**Proteins of unsorted synaptosomes from adult mouse striatum (1 to 507 of 2537)**

Synaptosomes are resealed nerve terminals, often with attached postsynaptic membrane, pinched off when brain tissue is gently homogenized. Here they were purified from adult mouse striatum on a Ficoll density gradient. All single particles were then collected by flow cytometry without selecting for any marker, giving a general striatal synaptosome preparation.

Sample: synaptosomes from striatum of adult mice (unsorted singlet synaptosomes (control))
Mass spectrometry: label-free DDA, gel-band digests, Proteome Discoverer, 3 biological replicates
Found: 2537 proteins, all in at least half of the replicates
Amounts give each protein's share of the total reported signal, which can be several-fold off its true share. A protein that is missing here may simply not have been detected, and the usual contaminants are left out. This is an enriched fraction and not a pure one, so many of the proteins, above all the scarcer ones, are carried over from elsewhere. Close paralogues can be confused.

gene	accession	abundance (%)	usual_location
Actb	P60710	4.7	cytoplasm and cytoskeleton
Mtco2	P00405	2.6	mitochondrion
Atp1a2	Q6PIE5	2.4	membrane and cell membrane
Tuba1a	P68369	2.2	cytoplasm and cytoskeleton
Tubb4b	P68372	1.7	cytoplasm and cytoskeleton
Slc25a4	P48962	1.5	mitochondrion and membrane
Atp5f1b	P56480	1.5	mitochondrion
Atp5f1a	Q03265	1.5	mitochondrion and cell membrane
Cltc	Q68FD5	1.4	cytoplasmic vesicle membrane and membrane
Atp1a3	Q6PIC6	1.3	cell membrane
Gapdh	P16858	1.1	cytoplasm and cytosol
Stx1a	O35526	1.1	cytoplasmic vesicle and secretory vesicle
Sptan1	P16546	0.92	cytoplasm and cytoskeleton
Gnao1	P18872	0.89	cell membrane and membrane
Hspa8	P63017	0.83	cytoplasm and melanosome
Vdac1	Q60932	0.83	mitochondrion and cell membrane
Dpysl2	O08553	0.81	cytoplasm and cytosol
Atp1b1	P14094	0.76	cell membrane and apical cell membrane
Stxbp1	O08599	0.71	cytoplasm and cytosol
Acly	Q91V92	0.68	cytoplasm and cytosol
Maoa	Q64133	0.65	mitochondrion
Dnm1	P39053	0.59	cell membrane and membrane
Ywhae	P62259	0.59	nucleus and cytoplasm
Slc1a2	P43006	0.54	cell membrane
Aldoa	P05064	0.54	cytoplasm and myofibril
Syn2	Q64332	0.52	synapse
Pkm	P52480	0.51	cytoplasm and nucleus
Atp6v1a	P50516	0.51	cytoplasm and cytosol
Mdh2	P08249	0.51	mitochondrion
Aco2	Q99KI0	0.51	mitochondrion
Ywhaz	P63101	0.5	cytoplasm and melanosome
Camk2a	P11798	0.49	cytoplasm and synapse
Syn1	O88935	0.48	synapse and Golgi
Atp2b2	Q9R0K7	0.48	cell membrane and apical cell membrane
Slc25a3	Q8VEM8	0.45	mitochondrion
Sptbn1	Q62261	0.43	cytoplasm and cytoskeleton
Nsf	P46460	0.43	cytoplasm
Hk1	P17710	0.42	mitochondrion and cytoplasm
Ap2a1	P17426	0.42	cell membrane and membrane
Stx1b	P61264	0.41	membrane
Ap2b1	Q9DBG3	0.4	cell membrane and membrane
Tubb2a	Q7TMM9	0.39	cytoplasm and cytoskeleton
Syp	Q62277	0.37	cytoplasmic vesicle and secretory vesicle
Slc25a5	P51881	0.37	mitochondrion and membrane
Gnb1	P62874	0.37	
Eno1	P17182	0.36	cytoplasm and cell membrane
Syt1	P46096	0.35	cytoplasmic vesicle and secretory vesicle membrane
Tubb5	P99024	0.35	cytoplasm and cytoskeleton
Atp6v0a1	Q9Z1G4	0.35	cytoplasmic vesicle and clathrin-coated vesicle membrane
Sv2a	Q9JIS5	0.34	presynapse and cytoplasmic vesicle
Vdac2	Q60930	0.34	mitochondrion and membrane
Atp1a1	Q8VDN2	0.33	cell membrane and basolateral cell membrane
Hspd1	P63038	0.31	mitochondrion
Scrn1	Q9CZC8	0.28	cytoplasm
Immt	Q8CAQ8	0.27	mitochondrion
Dsp	E9Q557	0.27	cell junction and desmosome
Ckb	Q04447	0.26	cytoplasm and cytosol
Uqcrc2	Q9DB77	0.25	mitochondrion
Dync1h1	Q9JHU4	0.25	cytoplasm and cytoskeleton
Ndufs1	Q91VD9	0.25	mitochondrion
Ldhb	P16125	0.24	cytoplasm and mitochondrion
Atp2b1	G5E829	0.24	cell membrane and basolateral cell membrane
Uba1	Q02053	0.24	cytoplasm and mitochondrion
Slc25a12	Q8BH59	0.24	mitochondrion
Nptn	P97300	0.24	cell membrane and postsynaptic density
Jup	Q02257	0.24	cell junction and adherens junction
Atp6v1b2	P62814	0.23	apical cell membrane and melanosome
Rgs6	Q9Z2H2	0.22	cytoplasm and cytosol
Got2	P05202	0.22	mitochondrion and cell membrane
Hsp90ab1	P11499	0.22	cytoplasm and melanosome
Ap2m1	P84091	0.22	cell membrane and membrane
Ppp3ca	P63328	0.21	cytoplasm and cell membrane
Mdh1	P14152	0.21	cytoplasm and cytosol
Ncam1	P13595	0.21	cell membrane
Pacsin1	Q61644	0.21	cytoplasm and cell projection
Snap25	P60879	0.21	cytoplasm and perinuclear region
Uqcrc1	Q9CZ13	0.21	mitochondrion
Cs	Q9CZU6	0.21	mitochondrion
Septin11	Q8C1B7	0.21	cytoplasm and cytoskeleton
Thy1	P01831	0.2	cell membrane
Glud1	P26443	0.2	mitochondrion and endoplasmic reticulum
Ldha	P06151	0.19	cytoplasm
Atp6v0d1	P51863	0.19	membrane and lysosome
Arc	Q9WV31	0.19	extracellular vesicle membrane and postsynaptic cell membrane
Dlat	Q8BMF4	0.18	mitochondrion
Got1	P05201	0.18	cytoplasm
Idh3a	Q9D6R2	0.18	mitochondrion
Ywhah	P68510	0.18	cytoplasm
Rab3c	P62823	0.18	cell membrane
Slc17a7	Q3TXX4	0.18	cytoplasmic vesicle and secretory vesicle
Eef1a1	P10126	0.17	cytoplasm and nucleus
Rab14	Q91V41	0.17	recycling endosome and early endosome membrane
Gpi	P06745	0.17	cytoplasm and secreted
Pdha1	P35486	0.17	mitochondrion
Cnp	P16330	0.17	membrane and melanosome
Ywhag	P61982	0.17	cytoplasm and cytosol
Rab3a	P63011	0.16	cytoplasm and cytosol
Tuba4a	P68368	0.16	cytoplasm and cytoskeleton
Slc12a5	Q91V14	0.16	cell membrane and cell projection
Sfxn3	Q91V61	0.16	mitochondrion
Cntn1	P12960	0.15	cell membrane
Dlg4	Q62108	0.15	cell membrane and postsynaptic density
Atp6v1e1	P50518	0.15	apical cell membrane and cytoplasmic vesicle
Cfl1	P18760	0.15	nucleus and cytoplasm
Slc25a22	Q9D6M3	0.15	mitochondrion
Atp6v1c1	Q9Z1G3	0.15	cytoplasmic vesicle and secretory vesicle
Tomm70	Q9CZW5	0.15	mitochondrion
Myh10	Q61879	0.15	cell projection and lamellipodium
Rtn3	Q9ES97	0.14	endoplasmic reticulum and Golgi
Plec	Q9QXS1	0.14	cytoplasm and cytoskeleton
Ap2a2	P17427	0.14	cell membrane and membrane
Vdac3	Q60931	0.14	mitochondrion and membrane
Gpm6a	P35802	0.14	cell membrane and cell projection
Gap43	P06837	0.13	cell membrane and cell projection
Sh3gl2	Q62420	0.13	cytoplasm and membrane
Myo5a	Q99104	0.13	
Glul	P15105	0.13	cytoplasm and cytosol
Atp5f1c	Q91VR2	0.13	mitochondrion
Cox4i1	P19783	0.13	mitochondrion
Atp5pb	Q9CQQ7	0.13	mitochondrion
Pdhb	Q9D051	0.13	mitochondrion
Tpi1	P17751	0.13	cytoplasm
Tkt	P40142	0.13	
Acta1	P68134	0.12	cytoplasm and cytoskeleton
Acat1	Q8QZT1	0.12	mitochondrion
Npepps	Q11011	0.12	cytoplasm and cytosol
Hspa9	P38647	0.12	mitochondrion and nucleus
Sv2b	Q8BG39	0.12	cytoplasmic vesicle and secretory vesicle
Bin1	O08539	0.12	nucleus and cytoplasm
Gnal	Q8CGK7	0.12	cell membrane
Gdi1	P50396	0.12	cytoplasm and Golgi
Atp2a2	O55143	0.12	endoplasmic reticulum and sarcoplasmic reticulum membrane
Septin7	O55131	0.12	cytoplasm and chromosome
Syngr3	Q8R191	0.12	cytoplasmic vesicle and secretory vesicle
Snap91	Q61548	0.12	cell membrane and membrane
Syngr1	O55100	0.12	cytoplasmic vesicle and secretory vesicle
Dlst	Q9D2G2	0.12	mitochondrion and nucleus
Napb	P28663	0.11	membrane
Eno2	P17183	0.11	cytoplasm and cell membrane
Rtn1	Q8K0T0	0.11	endoplasmic reticulum and Golgi
Psmd9	Q9CR00	0.11	
Pde10a	Q8CA95	0.11	cytoplasm and cytosol
Prkar2b	P31324	0.11	cytoplasm and cell membrane
Oxct1	Q9D0K2	0.11	mitochondrion
Ppp2r1a	Q76MZ3	0.11	cytoplasm and nucleus
Gria2	P23819	0.1	cell membrane and postsynaptic cell membrane
Slc3a2	P10852	0.1	apical cell membrane and cell membrane
Sdha	Q8K2B3	0.1	mitochondrion
Bsn	O88737	0.1	cytoplasm and presynaptic active zone
Atp6v1h	Q8BVE3	0.1	cytoplasmic vesicle and clathrin-coated vesicle membrane
Septin5	Q9Z2Q6	0.1	cytoplasm and cytoskeleton
Ank2	Q8C8R3	0.1	cytoplasm and cytoskeleton
Lrpprc	Q6PB66	0.1	mitochondrion and nucleus
Opa1	P58281	0.1	mitochondrion
Cyfip2	Q5SQX6	0.1	cytoplasm and nucleus
Aldoc	P05063	0.099	
Amph	Q7TQF7	0.098	cytoplasmic vesicle and secretory vesicle
Camk2b	P28652	0.095	cytoplasm and cytoskeleton
Aldh1a1	P24549	0.095	cytoplasm and cytosol
Cap1	P40124	0.095	cell membrane
Map6	Q7TSJ2	0.094	cytoplasm and cytoskeleton
Homer1	Q9Z2Y3	0.093	cytoplasm and postsynaptic density
Hsp90aa1	P07901	0.092	nucleus and cytoplasm
Slc8a2	Q8K596	0.092	cell membrane and basolateral cell membrane
Hspa5	P20029	0.091	endoplasmic reticulum and melanosome
Sucla2	Q9Z2I9	0.091	mitochondrion
Ogdh	Q60597	0.091	mitochondrion and nucleus
Septin3	Q9Z1S5	0.091	cytoplasm and cytoskeleton
Cadps	Q80TJ1	0.091	synapse and cytoplasmic vesicle
Uba52	P62984	0.091	cytoplasm and nucleus
Tufm	Q8BFR5	0.09	mitochondrion
Phb2	O35129	0.09	mitochondrion and cytoplasm
Ndufv1	Q91YT0	0.089	mitochondrion
Prdx1	P35700	0.089	cytoplasm
Gpd2	Q64521	0.088	mitochondrion
Dld	O08749	0.088	mitochondrion and nucleus
Baiap2	Q8BKX1	0.086	cytoplasm and membrane
Pfkp	Q9WUA3	0.086	cytoplasm
Gpm6b	P35803	0.086	membrane and cell membrane
Tubb3	Q9ERD7	0.085	cytoplasm and cytoskeleton
Ndufs2	Q91WD5	0.084	mitochondrion
Pgk1	P09411	0.082	cytoplasm and cytosol
Pde2a	Q922S4	0.082	cytoplasm and mitochondrion
Synj1	Q8CHC4	0.081	cytoplasm and perinuclear region
Rapgef4	Q9EQZ6	0.081	cytoplasm and membrane
Pgam1	Q9DBJ1	0.081	
Phb1	P67778	0.08	mitochondrion and nucleus
Anxa2	P07356	0.08	secreted and extracellular space
Pebp1	P70296	0.079	cytoplasm
Palm	Q9Z0P4	0.079	cell membrane and cell projection
Dpp6	Q9Z218	0.079	cell membrane
Uchl1	Q9R0P9	0.079	cytoplasm and endoplasmic reticulum
Gda	Q9R111	0.078	
Nckipsd	Q9ESJ4	0.077	nucleus
Gls	D3Z7P3	0.076	mitochondrion and cytoplasm
Ppia	P17742	0.075	cytoplasm and secreted
Rtn4	Q99P72	0.075	endoplasmic reticulum and cell membrane
Atp5pd	Q9DCX2	0.075	mitochondrion
Clta	O08585	0.075	cytoplasmic vesicle membrane and membrane
Basp1	Q91XV3	0.074	cell membrane and cell projection
Shank3	Q4ACU6	0.074	cytoplasm and synapse
Brcc3	P46737	0.074	nucleus and cytoplasm
Vamp2	P63044	0.074	cytoplasmic vesicle and secretory vesicle
Pclo	Q9QYX7	0.072	presynaptic active zone
Canx	P35564	0.072	endoplasmic reticulum and mitochondrion
Cntnap1	O54991	0.071	membrane and cell junction
Atp1b2	P14231	0.071	cell membrane
Taok3	Q8BYC6	0.071	cytoplasm and cell membrane
Tcp1	P11983	0.07	cytoplasm and cytosol
Gdi2	Q61598	0.07	cytoplasm and membrane
Slc25a11	Q9CR62	0.07	mitochondrion
Dbn1	Q9QXS6	0.069	cytoplasm and cell projection
Prkacb	P68181	0.069	cytoplasm and cell membrane
Dmxl2	Q8BPN8	0.069	cytoplasmic vesicle and secretory vesicle
Gria1	P23818	0.069	cell membrane and endoplasmic reticulum
Snca	O55042	0.069	cytoplasm and membrane
Aldh2	P47738	0.069	mitochondrion
Lsamp	Q8BLK3	0.069	cell membrane
Myo18a	Q9JMH9	0.068	Golgi and cytoplasm
Cyc1	Q9D0M3	0.068	mitochondrion
Rab10	P61027	0.068	cytoplasmic vesicle membrane and Golgi
Epb41l3	Q9WV92	0.068	cytoplasm and cytoskeleton
Aldh1l1	Q8R0Y6	0.066	cytoplasm and cytosol
Dnm1l	Q8K1M6	0.065	cytoplasm and cytosol
Hspa4	Q61316	0.063	cytoplasm
Plp1	P60202	0.063	cell membrane and myelin membrane
Nfasc	Q810U3	0.063	cell membrane
Slc6a3	Q61327	0.063	cell membrane and cell projection
Ckmt1	P30275	0.063	mitochondrion
Rac1	P63001	0.062	cell membrane and melanosome
Akap5	D3YVF0	0.061	postsynaptic recycling endosome membrane and cell projection
Fmnl2	A2APV2	0.061	
Cltb	Q6IRU5	0.061	cytoplasmic vesicle membrane and membrane
Fasn	P19096	0.06	cytoplasm and melanosome
Dpysl3	Q62188	0.06	cytoplasm and cell projection
Ina	P46660	0.059	
Vcp	Q01853	0.058	cytoplasm and cytosol
Pfkm	P47857	0.057	cytoplasm and cell projection
Gnaq	P21279	0.057	cell membrane and Golgi
Gnai1	B2RSH2	0.057	nucleus and cytoplasm
Nefm	P08553	0.057	cytoplasm and cytoskeleton
Atp5f1d	Q9D3D9	0.057	mitochondrion
Cand1	Q6ZQ38	0.056	cytoplasm and nucleus
Wdr1	O88342	0.056	cytoplasm and cytoskeleton
Cadm2	Q8BLQ9	0.056	cell membrane and synapse
Abat	P61922	0.055	mitochondrion
Dlg2	Q91XM9	0.055	cell membrane and postsynaptic density
Capzb	P47757	0.055	cytoplasm and cytoskeleton
Fh	P97807	0.055	mitochondrion and cytoplasm
Oxr1	Q4KMM3	0.055	mitochondrion and nucleus
Ywhab	Q9CQV8	0.054	cytoplasm and melanosome
Me3	Q8BMF3	0.054	mitochondrion
Rab1a	P62821	0.053	Golgi and endoplasmic reticulum
Crym	O54983	0.053	cytoplasm
Ap3b2	Q9JME5	0.053	cytoplasmic vesicle and clathrin-coated vesicle membrane
Hspa4l	P48722	0.053	cytoplasm and nucleus
Atp8a1	P70704	0.053	cytoplasmic vesicle and secretory vesicle
Sod2	P09671	0.053	mitochondrion
Coro1a	O89053	0.052	cytoplasm and cytoskeleton
Mtch2	Q791V5	0.052	mitochondrion
Pygb	Q8CI94	0.052	
Hspa12a	Q8K0U4	0.052	cytoplasm and nucleus
Uqcrfs1	Q9CR68	0.051	mitochondrion
Dnajc5	P60904	0.051	cytoplasm and cytosol
Actn2	Q9JI91	0.051	cytoplasm and myofibril
Atp5po	Q9DB20	0.051	mitochondrion
Gnb2	P62880	0.05	cytoplasm and perinuclear region
Map1b	P14873	0.05	cytoplasm and cytoskeleton
Slc1a3	P56564	0.05	cell membrane
Tubb4a	Q9D6F9	0.05	cytoplasm and cytoskeleton
Anxa6	P14824	0.05	cytoplasm and melanosome
Pdia3	P27773	0.049	endoplasmic reticulum and melanosome
Hsph1	Q61699	0.049	cytoplasm and nucleus
Wdr7	Q920I9	0.049	
Nckap1	P28660	0.049	cell membrane and cell projection
Ass1	P16460	0.049	cytoplasm and cytosol
Cacna2d1	O08532	0.048	membrane and cell membrane
Prrt2	E9PUL5	0.048	cell membrane and presynaptic cell membrane
Rab11b	P46638	0.048	recycling endosome membrane and cytoplasmic vesicle
Usp5	P56399	0.048	cytoplasm and stress granule
Prdx2	Q61171	0.048	cytoplasm
Gstm1	P10649	0.048	cytoplasm
Napg	Q9CWZ7	0.048	membrane and Golgi
Ntm	Q99PJ0	0.048	cell membrane
Septin8	Q8CHH9	0.046	cytoplasm and cytoskeleton
Stip1	Q60864	0.046	cytoplasm and nucleus
Prkcg	P63318	0.046	cytoplasm and perinuclear region
Vps35	Q9EQH3	0.046	cytoplasm and membrane
Calr	P14211	0.046	endoplasmic reticulum and cytoplasm
AGG56535.1	AGG56535.1	0.045	
Ppfia3	P60469	0.045	cytoplasm and cytoplasmic vesicle
Mapk1	P63085	0.045	cytoplasm and cytoskeleton
Ywhaq	P68254	0.045	cytoplasm
Sdhb	Q9CQA3	0.045	mitochondrion
Nipsnap2	O55126	0.044	mitochondrion and cytoplasm
Ndufa10	Q99LC3	0.044	mitochondrion
Mapt	P10637	0.044	cytoplasm and cytosol
Aak1	Q3UHJ0	0.044	cell membrane and membrane
Fscn1	Q61553	0.044	cytoplasm and cytosol
Nrxn3	Q6P9K9	0.044	presynaptic cell membrane
Lrrc7	Q80TE7	0.044	cytoplasm and postsynaptic density
Pc	Q05920	0.043	mitochondrion
Nefl	P08551	0.043	cell projection and axon
Capza2	P47754	0.043	
Ndufs3	Q9DCT2	0.042	mitochondrion
Camkv	Q3UHL1	0.042	cell membrane and cytoplasmic vesicle membrane
Samm50	Q8BGH2	0.042	mitochondrion and cytoplasm
Efhd2	Q9D8Y0	0.042	membrane raft
Actn4	P57780	0.042	nucleus and cytoplasm
Slc6a11	P31650	0.042	cell membrane
Cadm3	Q99N28	0.042	cell membrane and cell junction
Dlgap2	Q8BJ42	0.042	cell membrane and postsynaptic density
Mapk3	Q63844	0.042	cytoplasm and nucleus
Septin9	Q80UG5	0.041	cytoplasm and cytoskeleton
Nudc	O35685	0.041	cytoplasm and cytoskeleton
Alcam	Q61490	0.041	cell membrane and cell projection
Maob	Q8BW75	0.041	mitochondrion
Arhgdia	Q99PT1	0.04	cytoplasm
Fyn	P39688	0.04	cytoplasm and nucleus
Impa1	O55023	0.04	cytoplasm
Kcna1	P16388	0.04	cell membrane and cell projection
Dnajc6	Q80TZ3	0.04	cytoplasmic vesicle and clathrin-coated vesicle
Prdx5	P99029	0.04	mitochondrion and cytoplasm
Rab2a	P53994	0.039	endoplasmic reticulum and melanosome
Pdhx	Q8BKZ9	0.039	mitochondrion
Cttn	Q60598	0.039	cytoplasm and cytoskeleton
Slc32a1	O35633	0.039	cytoplasmic vesicle membrane and presynapse
Ezr	P26040	0.038	apical cell membrane and cell projection
Atp6v1d	P57746	0.038	membrane and cytoplasmic vesicle
Phf24	Q80TL4	0.038	
Nme1	P15532	0.038	cytoplasm and nucleus
Aldh5a1	Q8BWF0	0.038	mitochondrion
Slc2a3	P32037	0.038	cell membrane and perikaryon
Ctbp1	O88712	0.038	cytoplasm and nucleus
Syngap1	F6SEU4	0.038	membrane and synapse
Mpp2	Q9WV34	0.038	cell projection and dendrite
Rph3a	P47708	0.038	cytoplasmic vesicle and secretory vesicle
Tagln3	Q9R1Q8	0.037	
Ncdn	Q9Z0E0	0.037	cytoplasm and cytosol
Rap2b	P61226	0.037	recycling endosome membrane
Dpp10	Q6NXK7	0.037	cell membrane
Scn2a	B1AWN6	0.037	cell membrane
Sirpa	P97797	0.037	membrane
Actn1	Q7TPR4	0.037	cytoplasm and cytoskeleton
Gripap1	Q8VD04	0.037	early endosome membrane and recycling endosome membrane
Ryr1	E9PZQ0	0.037	sarcoplasmic reticulum membrane
Septin6	Q9R1T4	0.036	cytoplasm and cytoskeleton
Idh3g	P70404	0.036	mitochondrion
Flot2	Q60634	0.035	cell membrane and membrane
Grm5	Q3UVX5	0.035	cell membrane
Prkcb	P68404	0.035	cytoplasm and nucleus
Flot1	O08917	0.034	cell membrane and endosome
Sod1	P08228	0.034	cytoplasm and nucleus
Pi4ka	E9Q3L2	0.034	cytoplasm and cell membrane
Hspe1	Q64433	0.034	mitochondrion
Srcin1	Q9QWI6	0.034	cytoplasm and cytoskeleton
Abhd17a	Q99JW1	0.033	cell membrane and endosome membrane
Cox6c	Q9CPQ1	0.033	mitochondrion
Cct8	P42932	0.032	cytoplasm and cytoskeleton
Letm1	Q9Z2I0	0.032	mitochondrion
Epb41l1	Q9Z2H5	0.032	cytoplasm and cytoskeleton
Prdx3	P20108	0.032	mitochondrion and cytoplasm
Cacna2d2	Q6PHS9	0.032	membrane
Prdx6	O08709	0.032	cytoplasm and lysosome
Hsp90b1	P08113	0.031	endoplasmic reticulum and sarcoplasmic reticulum lumen
Inpp4a	Q9EPW0	0.031	early endosome membrane and recycling endosome membrane
Gdap1	O88741	0.031	mitochondrion and cytoplasm
Rab6b	P61294	0.031	Golgi and endoplasmic reticulum
Cbr3	Q8K354	0.031	cytoplasm
Plcb1	Q9Z1B3	0.031	nucleus and cytoplasm
Nrcam	Q810U4	0.03	cell membrane and cell projection
Erc2	Q6PH08	0.03	cytoplasm and synapse
Slc6a1	P31648	0.03	cell membrane and presynapse
Eef2	P58252	0.03	cytoplasm and nucleus
Ctnna2	Q61301	0.029	cell membrane and cytoplasm
Pkp1	P97350	0.029	nucleus and cytoplasm
Hadha	Q8BMS1	0.029	mitochondrion
Map2k1	P31938	0.029	cytoplasm and cytoskeleton
Sh3glb2	Q8R3V5	0.029	cytoplasm
Rab7a	P51150	0.029	cytoplasmic vesicle and phagosome membrane
Adam22	Q9R1V6	0.029	cell membrane and cell projection
Cisd1	Q91WS0	0.029	mitochondrion
Omg	Q63912	0.029	cell membrane
Tppp	Q7TQD2	0.029	Golgi and cytoplasm
Olfm1	O88998	0.028	secreted and synapse
Ctnnb1	Q02248	0.028	cytoplasm and nucleus
Map1a	Q9QYR6	0.028	cytoplasm and cytoskeleton
Cct4	P80315	0.028	cytoplasm and melanosome
Slc6a17	Q8BJI1	0.028	cytoplasmic vesicle and secretory vesicle
Anks1b	Q8BIZ1	0.028	cytoplasm and nucleus
Pkp4	Q68FH0	0.028	cell junction and desmosome
Add1	Q9QYC0	0.028	cytoplasm and cytoskeleton
Mal2	Q8BI08	0.028	cell membrane and apical cell membrane
Gsk3b	Q9WV60	0.028	cytoplasm and nucleus
Scamp5	Q9JKD3	0.028	cell membrane and Golgi
Crmp1	P97427	0.028	cytoplasm and cytoskeleton
Vsnl1	P62761	0.028	
Itpr1	P11881	0.027	endoplasmic reticulum and cytoplasmic vesicle
Arpc4	P59999	0.027	cytoplasm and cytoskeleton
Rap2a	Q80ZJ1	0.027	midbody and cell projection
Ddah1	Q9CWS0	0.027	
Ndufv2	Q9D6J6	0.027	mitochondrion
Ncam2	O35136	0.027	cell membrane
Sccpdh	Q8R127	0.027	
Ap1b1	O35643	0.027	cytoplasmic vesicle and clathrin-coated vesicle membrane
Sgip1	Q8VD37	0.027	membrane and clathrin-coated pit
Ctnnd2	O35927	0.027	nucleus and cell junction
Dnaja1	P63037	0.027	membrane and cytoplasm
Ak1	Q9R0Y5	0.027	cytoplasm
Adcy5	P84309	0.026	cell membrane and cell projection
Pcdhga4	Q91XY4	0.026	cell membrane
Caskin1	Q6P9K8	0.026	cytoplasm
Pafah1b1	P63005	0.026	cytoplasm and cytoskeleton
Bsg	P18572	0.026	cell membrane and photoreceptor inner segment
Grm2	Q14BI2	0.026	cell membrane and synapse
Tln2	Q71LX4	0.026	cytoplasm and cell junction
Pals2	Q9JLB0	0.026	membrane
Lasp1	Q61792	0.026	cytoplasm and cell cortex
Phgdh	Q61753	0.026	
Ptpn23	Q6PB44	0.026	nucleus and cytoplasm
Cap2	Q9CYT6	0.025	cell membrane
Dctn2	Q99KJ8	0.025	cytoplasm and cytoskeleton
Ttyh1	Q9D3A9	0.025	cell membrane
Actr2	P61161	0.025	cytoplasm and cytoskeleton
Arhgap1	Q5FWK3	0.025	cytoplasm
Gja1	P23242	0.025	cell membrane and cell junction
Actr1b	Q8R5C5	0.025	cytoplasm and cytoskeleton
Xpnpep1	Q6P1B1	0.025	cytoplasm and cytosol
Nrxn1	Q9CS84	0.025	presynaptic cell membrane
Grm3	Q9QYS2	0.025	cell membrane
Nptxr	Q99J85	0.025	membrane
Negr1	Q80Z24	0.025	cell membrane
Dync1li1	Q8R1Q8	0.025	cytoplasm and chromosome
Ogt	Q8CGY8	0.025	cytoplasm and nucleus
Ppp2ca	P63330	0.025	cytoplasm and nucleus
Chchd3	Q9CRB9	0.025	mitochondrion and cytoplasm
Pitpna	P53810	0.024	cytoplasm and nucleus
Arpc2	Q9CVB6	0.024	cytoplasm and cytoskeleton
Igsf8	Q8R366	0.024	cell membrane
Tubb2b	Q9CWF2	0.024	cytoplasm and cytoskeleton
Ubxn6	Q99PL6	0.024	cytoplasm and cytosol
Necap1	Q9CR95	0.024	cytoplasmic vesicle and clathrin-coated vesicle membrane
Ndufa4	Q62425	0.024	mitochondrion
Pde1b	Q01065	0.024	cytoplasm and cytosol
Rabggtb	P53612	0.024	
Arpc1a	Q9R0Q6	0.024	cytoplasm and cytoskeleton
Cct3	P80318	0.024	cytoplasm
Atad3a	Q925I1	0.024	mitochondrion
Timm50	Q9D880	0.023	mitochondrion
Klc2	O88448	0.023	cytoplasm and cytoskeleton
Bdh1	Q80XN0	0.023	mitochondrion
Actr3	Q99JY9	0.023	cytoplasm and cytoskeleton
Arf3	P61205	0.023	Golgi and cytoplasm
Ppp1r7	Q3UM45	0.023	nucleus
Insrr	Q9WTL4	0.023	membrane
Ptprf	A2A8L5	0.023	membrane
Akr1a1	Q9JII6	0.023	cytoplasm and cytosol
Vat1l	Q80TB8	0.023	
Smpd3	Q9JJY3	0.023	Golgi and cell membrane
Atp6ap1	Q9R1Q9	0.023	endoplasmic reticulum and cytoplasmic vesicle
Cask	O70589	0.023	nucleus and cytoplasm
Hpca	P84075	0.023	cytoplasm and cytosol
Ehd3	Q9QXY6	0.023	recycling endosome membrane and cell membrane
Acsl6	Q91WC3	0.023	mitochondrion and peroxisome
Vapa	Q9WV55	0.022	endoplasmic reticulum and cell membrane
Ddb1	Q3U1J4	0.022	cytoplasm and nucleus
Cct6a	P80317	0.022	cytoplasm
Scamp1	Q8K021	0.022	Golgi and recycling endosome membrane
Ist1	Q9CX00	0.022	cytoplasmic vesicle and cytoplasm
Pcca	Q91ZA3	0.022	mitochondrion
Gnaz	O70443	0.022	membrane
Slc17a6	Q8BLE7	0.022	cytoplasmic vesicle and secretory vesicle
Epha4	Q03137	0.022	cell membrane and cell projection
Ndrg2	Q9QYG0	0.022	cytoplasm and perinuclear region
Grin2b	Q01097	0.022	cell membrane and postsynaptic cell membrane
Sfxn1	Q99JR1	0.021	mitochondrion
Rogdi	Q3TDK6	0.021	nucleus and presynapse
Ptprd	Q64487	0.021	membrane
Etfdh	Q921G7	0.021	mitochondrion
Grin1	P35438	0.021	cell membrane and postsynaptic cell membrane
Gna11	P21278	0.021	cell membrane and cytoplasm
Strn3	Q9ERG2	0.021	cytoplasm and membrane
Cnr1	P47746	0.021	cell membrane and mitochondrion
Atp2b4	Q6Q477	0.021	membrane and cell projection
Lrrc8a	Q80WG5	0.021	cell membrane and lysosome
Glo1	Q9CPU0	0.021	
Arfgef2	A2A5R2	0.021	cytoplasm and membrane
Lancl2	Q9JJK2	0.021	nucleus and cytoplasm
Usp9x	P70398	0.021	cytoplasm and cytosol
Cct5	P80316	0.021	cytoplasm and cytoskeleton
Nherf1	P70441	0.021	cytoplasm and apical cell membrane
Pacs1	Q8K212	0.021	Golgi
Dlg1	Q811D0	0.021	cell membrane and basolateral cell membrane
Ube2v1	Q9CZY3	0.021	nucleus
Unc13a	Q4KUS2	0.021	cytoplasm and cell membrane
Afg3l2	Q8JZQ2	0.02	mitochondrion
Cct2	P80314	0.02	cytoplasm
Ppp2r2a	Q6P1F6	0.02	
L1cam	P11627	0.02	cell membrane and cell projection
Ap2s1	P62743	0.02	cell membrane and membrane
Icam5	Q60625	0.02	membrane
Rragc	Q99K70	0.02	cytoplasm and nucleus
Dlg3	P70175	0.02	
Cox5a	P12787	0.02	mitochondrion
Aldh6a1	Q9EQ20	0.02	mitochondrion
Cd47	Q61735	0.02	cell membrane
Epb41l2	O70318	0.02	cytoplasm and cytoskeleton

Presynaptic release machinery sits near the top, including syntaxin-1A and -1B, Munc18-1 (Stxbp1), synapsins, synaptophysin, synaptotagmin-1 and dynamin-1, alongside neuronal Na+/K+-ATPase alpha-3 and cytoskeletal actin and tubulins. Mitochondrial proteins such as ATP synthase subunits, ADP/ATP translocase and cytochrome c oxidase are also prominent, as expected from the mitochondria trapped inside nerve terminals. The astrocytic glutamate transporter Slc1a2 and the alpha-2 Na+/K+-ATPase point to some glial membrane in the preparation.